**At1g01170 ((thale cress) hypothetical protein) in Arabidopsis thaliana [AT1G01170]**

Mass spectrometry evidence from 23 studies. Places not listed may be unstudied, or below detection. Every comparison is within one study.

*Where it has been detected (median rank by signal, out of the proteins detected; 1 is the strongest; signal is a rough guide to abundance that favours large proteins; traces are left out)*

- seed [rank 1900 of 7800 (1 study)]
- leaf [rank 1400 of 3000 (5 studies, 780 to 2200)]
- seedling [rank 1900 of 4900 (6 studies, 1600 to 2400)]
- dry seed [rank 1400 of 2800 (1 study)]
- leaf epidermis (Arabidopsis thaliana with Fusarium graminearum) [rank 1800 of 3600 (1 study)]
- leaf epidermis [rank 1900 of 3700 (1 study)]
- whole plant [rank 2200 of 4600 (5 studies, 1300 to 2500)]

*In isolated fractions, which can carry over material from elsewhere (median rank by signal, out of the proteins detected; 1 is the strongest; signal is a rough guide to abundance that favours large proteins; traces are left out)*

- leaf, thylakoid membranes [rank 390 of 2000 (1 study)]
- shoot, thylakoids [rank 560 of 2600 (1 study)]
- seed, polysomes [rank 1800 of 6400 (1 study)]

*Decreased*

- rosette leaves of hydroponically grown Arabidopsis thaliana Col-0 plants; simultaneous copper and iron deficiency vs control: 1.5x (n=4)
- Arabidopsis thaliana Col-0 plants; nitrogen starvation vs control with nitrogen: 1.7x (n=4)
- Arabidopsis thaliana plants; nitrogen starvation vs control with nitrogen, in atg8 nine-gene mutant: 1.6x (n=4)